BT_2744 (Acetyltransferase), Bacteroides thetaiotaomicron

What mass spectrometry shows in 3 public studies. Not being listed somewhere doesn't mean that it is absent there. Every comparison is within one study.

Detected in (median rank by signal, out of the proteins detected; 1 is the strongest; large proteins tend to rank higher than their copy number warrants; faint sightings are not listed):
* cultured cells | rank 970 of 1500 (1 study)

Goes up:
* Bacteroides thetaiotaomicron VPI-5482 cultures in minimal medium | soy protein vs glucose as sole carbon source | 2.3× (n=3)
* whole cells of Bacteroides thetaiotaomicron VPI-5482 | rokA deletion in ppGpp0 background vs ppGpp0 alone | 1.7× (n=6)